DIA1 Protein DIA1, Saccharomyces cerevisiae

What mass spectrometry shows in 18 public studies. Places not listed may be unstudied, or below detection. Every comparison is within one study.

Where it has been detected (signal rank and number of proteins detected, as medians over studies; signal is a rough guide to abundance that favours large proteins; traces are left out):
- cultured cells [rank 1800 of 3500 (11 studies, middle half 1700 to 2300)]

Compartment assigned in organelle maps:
- cytosol [yeast cells]

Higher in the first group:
- wild-type Saccharomyces cerevisiae cells grown in SCD medium | tunicamycin (4 h) vs untreated, in rpn4 deletion cells | 14x (n=4)
- Saccharomyces cerevisiae cells | 42 °C for 60 min vs 25 °C, Hsf1-depleted Msn2/4-deleted cells | 15x (n=3)
- Saccharomyces cerevisiae cells | Hsf1 depletion with Msn2/Msn4 deletion vs wild type, at 37 °C for 60 min | 7.3x (n=3)
- Saccharomyces cerevisiae cells | Hsf1 depletion with Msn2/Msn4 deletion vs wild type, at 42 °C for 60 min | 3x (n=3)
- Saccharomyces cerevisiae anchor-away strain cells | 42 °C for 30 min vs 25 °C, control strain | 4.6x (n=3); this study has 2 more such comparisons
- Saccharomyces cerevisiae BY4741 yeast cells | spe1 deletion vs wild type, both under 6 h nitrogen starvation | 2.5x (n=4)
- Saccharomyces cerevisiae BY4741 rrp6 deletion cells vs Saccharomyces cerevisiae BY4741 wild-type cells | rrp6 deletion vs wild type, both naive | 5.9x (n=4)
- whole-cell homogenate of Saccharomyces cerevisiae (strain SSY122) cells grown in SCD medium | 8 mM DTT (2 h) vs untreated | quantified only in DTT (n=3)
- whole-cell homogenate of Saccharomyces cerevisiae (strain SSY122) cells grown in SCD medium | 2 ug/ml tunicamycin (3 h) vs untreated | quantified only in tunicamycin (n=3)
- haploid Saccharomyces cerevisiae cells grown in SCD medium | prior heat shock vs no heat shock, 1 h glucose starvation | 1.9x (n=4)
- haploid Saccharomyces cerevisiae cells grown in SCD medium | prior heat shock vs no heat shock, 1 h glucose starvation with antimycin A | 1.9x (n=4)
- haploid Saccharomyces cerevisiae cells grown in SCD medium | prior heat shock vs no heat shock, 20 h glucose starvation with antimycin A | 2.1x (n=4)
- mitochondria isolated from Saccharomyces cerevisiae YPH499 cells | 37 °C vs 23 °C in wild type | 1.9x (n=4)

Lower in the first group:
- whole cells of Saccharomyces cerevisiae strain BY4741 | oleate vs glucose as carbon source | 1.5x (n=4)